**ADK (Adenosine kinase), Sus scrofa**

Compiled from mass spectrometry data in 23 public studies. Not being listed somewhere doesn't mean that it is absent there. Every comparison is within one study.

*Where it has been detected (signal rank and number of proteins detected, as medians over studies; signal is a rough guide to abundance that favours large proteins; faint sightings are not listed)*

- liver: rank 470 of 3700 (2 studies, 400 to 540)
- peripheral blood mononuclear cells: rank 450 of 2800 (1 study)
- pancreatic ductal organoids: rank 1000 of 8300 (1 study)
- pancreas: rank 940 of 6500 (2 studies, 800 to 1100)
- endometrium: rank 890 of 5100 (1 study)
- ileum: rank 740 of 3300 (1 study)
- duodenum: rank 820 of 3500 (1 study)
- pituitary gland: rank 1300 of 6400 (1 study)
- distal colon: rank 990 of 3200 (1 study)
- lung lower lobe: rank 1000 of 3200 (1 study)
- granulosa cells: rank 1100 of 3700 (2 studies, 950 to 1400)
- stomach pylorus: rank 1100 of 3000 (1 study)
- stomach fundus: rank 1000 of 2400 (1 study)
- lung: rank 1400 of 4200 (2 studies)
- cerebral cortex: rank 1500 of 4600 (1 study)
- lung: rank 1500 of 4600 (1 study)
- proximal colon: rank 1400 of 3500 (1 study)
- lung upper lobe: rank 1300 of 2900 (1 study)
- heart left ventricle: rank 1400 of 3500 (1 study)
- jejunum: rank 1400 of 3500 (1 study)
- kidney: rank 1500 of 3300 (1 study)
- skeletal muscle: rank 1400 of 3000 (1 study)
- caudate nucleus: rank 1900 of 5100 (1 study)
- longissimus dorsi muscle: rank 2000 of 5100 (1 study)
- airway leukocytes: rank 1400 of 2400 (1 study)
- cecum: rank 1700 of 3500 (1 study)
- anterior pituitary cells: rank 2400 of 6400 (1 study)
- left atrium: rank 2200 of 5200 (1 study)
- right atrium: rank 2200 of 5200 (1 study)
- left ventricle: rank 2700 of 5000 (1 study)
- right ventricle: rank 2800 of 5000 (1 study)

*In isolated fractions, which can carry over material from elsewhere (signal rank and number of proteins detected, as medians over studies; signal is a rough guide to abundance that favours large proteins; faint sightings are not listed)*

- liver, cytosol: rank 330 of 1300 (1 study)